**Primary human hepatocyte spheroids exposed to free fatty acids versus normal medium (ProteaseMAX/urea lysis)**

Primary human hepatocyte spheroids were exposed to free fatty acids, a standard in vitro model of non-alcoholic fatty liver disease in which hepatocytes take up lipid and store it as intracellular droplets. They were compared with spheroids in normal medium. Proteins were extracted in a urea buffer with the ProteaseMAX surfactant and quantified with TMT labels.

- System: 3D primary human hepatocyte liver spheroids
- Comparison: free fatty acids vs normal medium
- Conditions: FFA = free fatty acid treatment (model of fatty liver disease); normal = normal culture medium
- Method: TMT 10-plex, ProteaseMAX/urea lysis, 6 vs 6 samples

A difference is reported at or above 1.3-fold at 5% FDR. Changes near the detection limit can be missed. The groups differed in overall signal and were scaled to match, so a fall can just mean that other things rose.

Of 1469 proteins tested, 10 were higher and 4 lower in “FFA” than in “normal”.

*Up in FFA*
- XPO1 – Exportin-1 — 4×, 6/6 agree
- TXNDC12 – Thioredoxin domain-containing protein 12 — 2.3×, 3/3 agree
- GNAI3 – Guanine nucleotide-binding protein G(i) subunit alpha-3 — 2.2×, 3/3 agree
- TLK1 – Serine/threonine-protein kinase tousled-like 1 — 2.2×, 3/3 agree
- PLIN2 – Perilipin-2 — 2.1×, 6/6 agree
- PALLD – Palladin — 1.9×, 3/3 agree
- PSMB6 – Proteasome subunit beta type-6 — 1.8×, 3/3 agree
- PLIN4 – Perilipin-4 — 1.6×, 3/3 agree
- APOC3 – Apolipoprotein C-III — 1.4×, 6/6 agree
- FDFT1 – Squalene synthase — 1.3×, 6/6 agree

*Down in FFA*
- APOC1 – Apolipoprotein C-I — 1.8×, 6/6 agree
- TF – Serotransferrin — 1.6×, 6/6 agree
- H2BC21 – Histone H2B type 2-E — 1.4×, 6/6 agree
- CYCS – Cytochrome c — 1.3×, 6/6 agree

Among the few proteins that change, the lipid-droplet coat proteins perilipin-2 and perilipin-4 rise, the expected response of hepatocytes that store excess fatty acid as triglyceride. Apolipoprotein C-III and squalene synthase also rise modestly. Some of the other changes, such as the fourfold rise in exportin-1, lack an obvious link to lipid loading and rest on a small number of differences, so they should be read cautiously.